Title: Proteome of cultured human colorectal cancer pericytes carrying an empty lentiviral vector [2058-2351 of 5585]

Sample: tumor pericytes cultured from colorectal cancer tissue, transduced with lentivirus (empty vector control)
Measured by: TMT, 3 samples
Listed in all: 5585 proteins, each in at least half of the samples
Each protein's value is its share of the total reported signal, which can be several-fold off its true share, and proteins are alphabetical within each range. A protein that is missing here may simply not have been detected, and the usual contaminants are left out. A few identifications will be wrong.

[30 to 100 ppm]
AACS – Acetoacetyl-CoA synthetase [Q86V21]
AASDHPPT – L-aminoadipate-semialdehyde dehydrogenase-phosphopantetheinyl transferase [Q9NRN7]
ABHD10 – Palmitoyl-protein thioesterase ABHD10, mitochondrial [Q9NUJ1]
ACAA1 – 3-ketoacyl-CoA thiolase, peroxisomal [P09110]
ACTR10 – Actin-related protein 10 [Q9NZ32]
ADAM9 – Disintegrin and metalloproteinase domain-containing protein 9 [Q13443]
AIFM2 – Ferroptosis suppressor protein 1 [Q9BRQ8]
AKT1 – RAC-alpha serine/threonine-protein kinase [P31749]
ALG5 – Dolichyl-phosphate beta-glucosyltransferase [Q9Y673]
AMPD2 – AMP deaminase 2 [Q01433]
ANP32E – Acidic leucine-rich nuclear phosphoprotein 32 family member E [Q9BTT0]
APOL2 – Apolipoprotein L2 [Q9BQE5]
ARFGAP3 – ADP-ribosylation factor GTPase-activating protein 3 [Q9NP61]
ARFGEF1 – Brefeldin A-inhibited guanine nucleotide-exchange protein 1 [Q9Y6D6]
ARFIP1 – Arfaptin-1 [P53367]
ARID1A – AT-rich interactive domain-containing protein 1A [O14497]
ARPC1A – Actin-related protein 2/3 complex subunit 1A [Q92747]
ATAD1 – Outer mitochondrial transmembrane helix translocase [Q8NBU5]
ATG3 – Ubiquitin-like-conjugating enzyme ATG3 [Q9NT62]
ATG7 – Ubiquitin-like modifier-activating enzyme ATG7 [O95352]
ATP5MK – ATP synthase F(0) complex subunit k, mitochondrial [Q96IX5]
ATP5PF – ATP synthase peripheral stalk subunit F6, mitochondrial [P18859]
ATP6AP1 – V-type proton ATPase subunit S1 [Q15904]
ATP6V1C1 – V-type proton ATPase subunit C 1 [P21283]
ATP6V1H – V-type proton ATPase subunit H [Q9UI12]
B4GALT1 – Beta-1,4-galactosyltransferase 1 [P15291]
BCAT2 – Branched-chain-amino-acid aminotransferase, mitochondrial [O15382]
BDH1 – D-beta-hydroxybutyrate dehydrogenase, mitochondrial [Q02338]
BIRC6 – Dual E2 ubiquitin-conjugating enzyme/E3 ubiquitin-protein ligase BIRC6 [Q9NR09]
BPNT2 – Golgi-resident adenosine 3',5'-bisphosphate 3'-phosphatase [Q9NX62]
BTF3L4 – Transcription factor BTF3 homolog 4 [Q96K17]
C11orf68 – UPF0696 protein C11orf68 [Q9H3H3]
CBX1 – Chromobox protein homolog 1 [P83916]
CCDC90B – Coiled-coil domain-containing protein 90B, mitochondrial [Q9GZT6]
CD47 – Leukocyte surface antigen CD47 [Q08722]
CD55 – Complement decay-accelerating factor [P08174]
CD63 – CD63 antigen [P08962]
CDC16 – Cell division cycle protein 16 homolog [Q13042]
CDCP1 – CUB domain-containing protein 1 [Q9H5V8]
CDK2 – Cyclin-dependent kinase 2 [P24941]
CDK5RAP3 – CDK5 regulatory subunit-associated protein 3 [Q96JB5]
CES1 – Liver carboxylesterase 1 [P23141]
CHID1 – Chitinase domain-containing protein 1 [Q9BWS9]
CHP1 – Calcineurin B homologous protein 1 [Q99653]
CKB – Creatine kinase B-type [P12277]
CMC2 – COX assembly mitochondrial protein 2 homolog [Q9NRP2]
COG4 – Conserved oligomeric Golgi complex subunit 4 [Q9H9E3]
COX5A – Cytochrome c oxidase subunit 5A, mitochondrial [P20674]
COX6C – Cytochrome c oxidase subunit 6C [P09669]
CPSF2 – Cleavage and polyadenylation specificity factor subunit 2 [Q9P2I0]
CRTAP – Cartilage-associated protein [O75718]
CTSL – Procathepsin L [P07711]
DCAF13 – DDB1- and CUL4-associated factor 13 [Q9NV06]
DCP1A – mRNA-decapping enzyme 1A [Q9NPI6]
DDX31 – ATP-dependent DNA helicase DDX31 [Q9H8H2]
DHX16 – Pre-mRNA-splicing factor ATP-dependent RNA helicase DHX16 [O60231]
DHX35 – Probable ATP-dependent RNA helicase DHX35 [Q9H5Z1]
DHX37 – Probable ATP-dependent RNA helicase DHX37 [Q8IY37]
DNMBP – Dynamin-binding protein [Q6XZF7]
DUS3L – tRNA-dihydrouridine(47) synthase [NAD(P)(+)]-like [Q96G46]
ECHDC1 – Ethylmalonyl-CoA decarboxylase [Q9NTX5]
EDF1 – Endothelial differentiation-related factor 1 [O60869]
EEFSEC – Selenocysteine-specific elongation factor [P57772]
EFL1 – Elongation factor-like GTPase 1 [Q7Z2Z2]
EIF2B4 – Translation initiation factor eIF2B subunit delta [Q9UI10]
EIF2D – Eukaryotic translation initiation factor 2D [P41214]
ELP1 – Elongator complex protein 1 [O95163]
ELP2 – Elongator complex protein 2 [Q6IA86]
ELP3 – Elongator complex protein 3 [Q9H9T3]
EML2 – Echinoderm microtubule-associated protein-like 2 [O95834]
EML3 – Echinoderm microtubule-associated protein-like 3 [Q32P44]
ENO2 – Gamma-enolase [P09104]
ENOPH1 – Enolase-phosphatase E1 [Q9UHY7]
EP400 – E1A-binding protein p400 [Q96L91]
EPHA2 – Ephrin type-A receptor 2 [P29317]
EPS15L1 – Epidermal growth factor receptor substrate 15-like 1 [Q9UBC2]
ERAP1 – Endoplasmic reticulum aminopeptidase 1 [Q9NZ08]
EXOC7 – Exocyst complex component 7 [Q9UPT5]
FAM162A – Protein FAM162A [Q96A26]
FNDC3A – Fibronectin type-III domain-containing protein 3A [Q9Y2H6]
GALK1 – Galactokinase [P51570]
GAR1 – H/ACA ribonucleoprotein complex subunit 1 [Q9NY12]
GCLM – Glutamate--cysteine ligase regulatory subunit [P48507]
GFPT2 – Glutamine--fructose-6-phosphate aminotransferase [isomerizing] 2 [O94808]
GIGYF2 – GRB10-interacting GYF protein 2 [Q6Y7W6]
GK – Glycerol kinase [P32189]
GMNN – Geminin [O75496]
GNA11 – Guanine nucleotide-binding protein subunit alpha-11 [P29992]
GNB2 – Guanine nucleotide-binding protein G(I)/G(S)/G(T) subunit beta-2 [P62879]
GNL1 – Guanine nucleotide-binding protein-like 1 [P36915]
GOLGA2 – Golgin subfamily A member 2 [Q08379]
GOPC – Golgi-associated PDZ and coiled-coil motif-containing protein [Q9HD26]
GPATCH8 – G patch domain-containing protein 8 [Q9UKJ3]
GPC1 – Glypican-1 [P35052]
H1-4 – Histone H1.4 [P10412]
H6PD – GDH/6PGL endoplasmic bifunctional protein [O95479]
HDAC1 – Histone deacetylase 1 [Q13547]
HNRNPH2 – Heterogeneous nuclear ribonucleoprotein H2 [P55795]
HTATIP2 – Protein HTATIP2 [Q9BUP3]
IFIT5 – Interferon-induced protein with tetratricopeptide repeats 5 [Q13325]
INTS1 – Integrator complex subunit 1 [Q8N201]
ITGA1 – Integrin alpha-1 [P56199]
ITGAV – Integrin alpha-V [P06756]
JUND – Transcription factor JunD [P17535]
KCMF1 – E3 ubiquitin-protein ligase KCMF1 [Q9P0J7]
KIF2C – Kinesin-like protein KIF2C [Q99661]
KRT18 – Keratin, type I cytoskeletal 18 [P05783]
KYNU – Kynureninase [Q16719]
LARP7 – La-related protein 7 [Q4G0J3]
LDLR – Low-density lipoprotein receptor [P01130]
LIMA1 – LIM domain and actin-binding protein 1 [Q9UHB6]
LIMS1 – LIM and senescent cell antigen-like-containing domain protein 1 [P48059]
LMO7 – LIM domain only protein 7 [Q8WWI1]
LPCAT3 – Lysophospholipid acyltransferase 5 [Q6P1A2]
LSM8 – U6 snRNA-associated Sm-like protein LSm8 [O95777]
MAN1B1 – Endoplasmic reticulum mannosyl-oligosaccharide 1,2-alpha-mannosidase [Q9UKM7]
MAP3K20 – Mitogen-activated protein kinase kinase kinase 20 [Q9NYL2]
MAP4K4 – Mitogen-activated protein kinase kinase kinase kinase 4 [O95819]
MAP7D3 – MAP7 domain-containing protein 3 [Q8IWC1]
MAVS – Mitochondrial antiviral-signaling protein [Q7Z434]
MEMO1 – Protein MEMO1 [Q9Y316]
MFN2 – Mitofusin-2 [O95140]
MIA3 – Transport and Golgi organization protein 1 homolog [Q5JRA6]
MICAL3 – [F-actin]-monooxygenase MICAL3 [Q7RTP6]
MKRN2 – E3 ubiquitin-protein ligase makorin-2 [Q9H000]
MLKL – Mixed lineage kinase domain-like protein [Q8NB16]
MMS19 – MMS19 nucleotide excision repair protein homolog [Q96T76]
MRPL1 – Large ribosomal subunit protein uL1m [Q9BYD6]
MRPL11 – Large ribosomal subunit protein uL11m [Q9Y3B7]
MRPL13 – Large ribosomal subunit protein uL13m [Q9BYD1]
MRPL24 – Large ribosomal subunit protein uL24m [Q96A35]
MRPL28 – Large ribosomal subunit protein bL28m [Q13084]
MRPL3 – Large ribosomal subunit protein uL3m [P09001]
MRPL49 – Large ribosomal subunit protein mL49 [Q13405]
MRPS15 – Small ribosomal subunit protein uS15m [P82914]
MRPS17 – Small ribosomal subunit protein uS17m [Q9Y2R5]
MRPS18B – Small ribosomal subunit protein mS40 [Q9Y676]
MRPS31 – Small ribosomal subunit protein mS31 [Q92665]
MTOR – Serine/threonine-protein kinase mTOR [P42345]
MYCBP – c-Myc-binding protein [Q99417]
MYO1E – Unconventional myosin-Ie [Q12965]
NAPG – Gamma-soluble NSF attachment protein [Q99747]
NCAPH – Condensin complex subunit 2 [Q15003]
NCDN – Neurochondrin [Q9UBB6]
NCK1 – SH2/SH3 adapter protein NCK1 [P16333]
NDUFAB1 – Acyl carrier protein, mitochondrial [O14561]
NEK9 – Serine/threonine-protein kinase Nek9 [Q8TD19]
NELFA – Negative elongation factor A [Q9H3P2]
NELFCD – Negative elongation factor C/D [Q8IXH7]
NGDN – Neuroguidin [Q8NEJ9]
NKTR – NK-tumor recognition protein [P30414]
NMI – N-myc-interactor [Q13287]
NPEPL1 – Probable aminopeptidase NPEPL1 [Q8NDH3]
NRAS – GTPase NRas [P01111]
NSA2 – Ribosome biogenesis protein NSA2 homolog [O95478]
NSUN4 – 5-cytosine rRNA methyltransferase NSUN4 [Q96CB9]
NT5DC3 – 5'-nucleotidase domain-containing protein 3 [Q86UY8]
NTMT1 – N-terminal Xaa-Pro-Lys N-methyltransferase 1 [Q9BV86]
NXN – Nucleoredoxin [Q6DKJ4]
OSBPL8 – Oxysterol-binding protein-related protein 8 [Q9BZF1]
OXA1L – Mitochondrial inner membrane protein OXA1L [Q15070]
P3H4 – Endoplasmic reticulum protein SC65 [Q92791]
PAIP1 – Polyadenylate-binding protein-interacting protein 1 [Q9H074]
PCID2 – PCI domain-containing protein 2 [Q5JVF3]
PCM1 – Pericentriolar material 1 protein [Q15154]
PDPR – Pyruvate dehydrogenase phosphatase regulatory subunit, mitochondrial [Q8NCN5]
PDS5B – Sister chromatid cohesion protein PDS5 homolog B [Q9NTI5]
PELO – Protein pelota homolog [Q9BRX2]
PFDN5 – Prefoldin subunit 5 [Q99471]
PHF5A – PHD finger-like domain-containing protein 5A [Q7RTV0]
PI4K2A – Phosphatidylinositol 4-kinase type 2-alpha [Q9BTU6]
PIGT – GPI-anchor transamidase component PIGT [Q969N2]
PITHD1 – PITH domain-containing protein 1 [Q9GZP4]
PITPNA – Phosphatidylinositol transfer protein alpha isoform [Q00169]
PLBD2 – Putative phospholipase B-like 2 [Q8NHP8]
PLCB3 – 1-phosphatidylinositol 4,5-bisphosphate phosphodiesterase beta-3 [Q01970]
PLCG1 – 1-phosphatidylinositol 4,5-bisphosphate phosphodiesterase gamma-1 [P19174]
PLK1 – Serine/threonine-protein kinase PLK1 [P53350]
PLPBP – Pyridoxal phosphate homeostasis protein [O94903]
PNO1 – RNA-binding protein PNO1 [Q9NRX1]
POLB – DNA polymerase beta [P06746]
POLD2 – DNA polymerase delta subunit 2 [P49005]
PPIL1 – Peptidyl-prolyl cis-trans isomerase-like 1 [Q9Y3C6]
PPIL4 – Peptidyl-prolyl cis-trans isomerase-like 4 [Q8WUA2]
PPP1CC – Serine/threonine-protein phosphatase PP1-gamma catalytic subunit [P36873]
PPP1R18 – Phostensin [Q6NYC8]
PPP1R8 – Nuclear inhibitor of protein phosphatase 1 [Q12972]
PPP2R1B – Serine/threonine-protein phosphatase 2A 65 kDa regulatory subunit A beta isoform [P30154]
PPP3R1 – Calcineurin subunit B type 1 [P63098]
PPP4C – Serine/threonine-protein phosphatase 4 catalytic subunit [P60510]
PPP4R1 – Serine/threonine-protein phosphatase 4 regulatory subunit 1 [Q8TF05]
PPT1 – Palmitoyl-protein thioesterase 1 [P50897]
PQBP1 – Polyglutamine-binding protein 1 [O60828]
PRC1 – Protein regulator of cytokinesis 1 [O43663]
PRNP – Major prion protein [P04156]
PROCR – Endothelial protein C receptor [Q9UNN8]
PRRC1 – Protein PRRC1 [Q96M27]
PSMD9 – 26S proteasome non-ATPase regulatory subunit 9 [O00233]
PTPN2 – Tyrosine-protein phosphatase non-receptor type 2 [P17706]
PXN – Paxillin [P49023]
PYCR1 – Pyrroline-5-carboxylate reductase 1, mitochondrial [P32322]
PYCR2 – Pyrroline-5-carboxylate reductase 2 [Q96C36]
QSOX2 – Sulfhydryl oxidase 2 [Q6ZRP7]
RAB34 – Ras-related protein Rab-34 [Q9BZG1]
RABGAP1 – Rab GTPase-activating protein 1 [Q9Y3P9]
RAC2 – Ras-related C3 botulinum toxin substrate 2 [P15153]
RBBP6 – E3 ubiquitin-protein ligase RBBP6 [Q7Z6E9]
RBM19 – Probable RNA-binding protein 19 [Q9Y4C8]
RBM6 – RNA-binding protein 6 [P78332]
REXO2 – Oligoribonuclease, mitochondrial [Q9Y3B8]
RFC1 – Replication factor C subunit 1 [P35251]
RHOA – Transforming protein RhoA [P61586]
RHOG – Rho-related GTP-binding protein RhoG [P84095]
RHOT2 – Mitochondrial Rho GTPase 2 [Q8IXI1]
RNASEH2A – Ribonuclease H2 subunit A [O75792]
RNF181 – E3 ubiquitin-protein ligase RNF181 [Q9P0P0]
RNMT – mRNA cap guanine-N(7) methyltransferase [O43148]
ROCK1 – Rho-associated protein kinase 1 [Q13464]
RPIA – Ribose-5-phosphate isomerase [P49247]
RSU1 – Ras suppressor protein 1 [Q15404]
SCAF11 – Protein SCAF11 [Q99590]
SCAF8 – SR-related and CTD-associated factor 8 [Q9UPN6]
SCAMP3 – Secretory carrier-associated membrane protein 3 [O14828]
SCO1 – Protein SCO1 homolog, mitochondrial [O75880]
SCRIB – Protein scribble homolog [Q14160]
SCRN1 – Secernin-1 [Q12765]
SCYL1 – N-terminal kinase-like protein [Q96KG9]
SDCBP – Syntenin-1 [O00560]
SDF4 – 45 kDa calcium-binding protein [Q9BRK5]
SEC24A – Protein transport protein Sec24A [O95486]
SEPTIN8 – Septin-8 [Q92599]
SHCBP1 – SHC SH2 domain-binding protein 1 [Q8NEM2]
SIN3A – Paired amphipathic helix protein Sin3a [Q96ST3]
SIRT5 – NAD-dependent protein deacylase sirtuin-5, mitochondrial [Q9NXA8]
SLC12A2 – Solute carrier family 12 member 2 [P55011]
SLC16A1 – Monocarboxylate transporter 1 [P53985]
SLC25A13 – Electrogenic aspartate/glutamate antiporter SLC25A13, mitochondrial [Q9UJS0]
SLC25A15 – Mitochondrial ornithine transporter 1 [Q9Y619]
SLC25A4 – ADP/ATP translocase 1 [P12235]
SLC7A5 – Large neutral amino acids transporter small subunit 1 [Q01650]
SMAP2 – Stromal membrane-associated protein 2 [Q8WU79]
SMARCA1 – SWI/SNF-related matrix-associated actin-dependent regulator of chromatin subfamily A member 1 [P28370]
SMTN – Smoothelin [P53814]
SNAP23 – Synaptosomal-associated protein 23 [O00161]
SNW1 – SNW domain-containing protein 1 [Q13573]
SNX2 – Sorting nexin-2 [O60749]
SNX27 – Sorting nexin-27 [Q96L92]
SRGAP2 – SLIT-ROBO Rho GTPase-activating protein 2 [O75044]
SRSF11 – Serine/arginine-rich splicing factor 11 [Q05519]
STAG2 – Cohesin subunit SA-2 [Q8N3U4]
STAT2 – Signal transducer and activator of transcription 2 [P52630]
STAT6 – Signal transducer and activator of transcription 6 [P42226]
STRN3 – Striatin-3 [Q13033]
STX12 – Syntaxin-12 [Q86Y82]
SUGP2 – SURP and G-patch domain-containing protein 2 [Q8IX01]
SUN1 – SUN domain-containing protein 1 [O94901]
SURF6 – Surfeit locus protein 6 [O75683]
SVIL – Supervillin [O95425]
TACC1 – Transforming acidic coiled-coil-containing protein 1 [O75410]
TCF25 – Ribosome quality control complex subunit TCF25 [Q9BQ70]
TELO2 – Telomere length regulation protein TEL2 homolog [Q9Y4R8]
TES – Testin [Q9UGI8]
TFB2M – Dimethyladenosine transferase 2, mitochondrial [Q9H5Q4]
THUMPD1 – THUMP domain-containing protein 1 [Q9NXG2]
TIMM8A – Mitochondrial import inner membrane translocase subunit Tim8 A [O60220]
TIMM8B – Mitochondrial import inner membrane translocase subunit Tim8 B [Q9Y5J9]
TIPRL – TIP41-like protein [O75663]
TJP2 – Tight junction protein 2 [Q9UDY2]
TMEM165 – Putative divalent cation/proton antiporter TMEM165 [Q9HC07]
TMEM205 – Transmembrane protein 205 [Q6UW68]
TMX2 – Thioredoxin-related transmembrane protein 2 [Q9Y320]
TNPO3 – Transportin-3 [Q9Y5L0]
TRAM1 – Translocating chain-associated membrane protein 1 [Q15629]
TRIM21 – E3 ubiquitin-protein ligase TRIM21 [P19474]
TRIOBP – TRIO and F-actin-binding protein [Q9H2D6]
TRMT1 – tRNA (guanine(26)-N(2))-dimethyltransferase [Q9NXH9]
TXN2 – Thioredoxin, mitochondrial [Q99757]
UBE2S – Ubiquitin-conjugating enzyme E2 S [Q16763]
UBXN1 – UBX domain-containing protein 1 [Q04323]
UCK2 – Uridine-cytidine kinase 2 [Q9BZX2]
UFD1 – Ubiquitin recognition factor in ER-associated degradation protein 1 [Q92890]
USP39 – Ubiquitin carboxyl-terminal hydrolase 39 [Q53GS9]
UTP11 – Probable U3 small nucleolar RNA-associated protein 11 [Q9Y3A2]
UTP25 – U3 small nucleolar RNA-associated protein 25 homolog [Q68CQ4]
VCAM1 – Vascular cell adhesion protein 1 [P19320]
VIRMA – Protein virilizer homolog [Q69YN4]
VPS45 – Vacuolar protein sorting-associated protein 45 [Q9NRW7]
VPS53 – Vacuolar protein sorting-associated protein 53 homolog [Q5VIR6]
WDR46 – WD repeat-containing protein 46 [O15213]
WDR5 – WD repeat-containing protein 5 [P61964]
XPNPEP1 – Xaa-Pro aminopeptidase 1 [Q9NQW7]
XRCC1 – DNA repair protein XRCC1 [P18887]
XRN1 – 5'-3' exoribonuclease 1 [Q8IZH2]
ZC3H18 – Zinc finger CCCH domain-containing protein 18 [Q86VM9]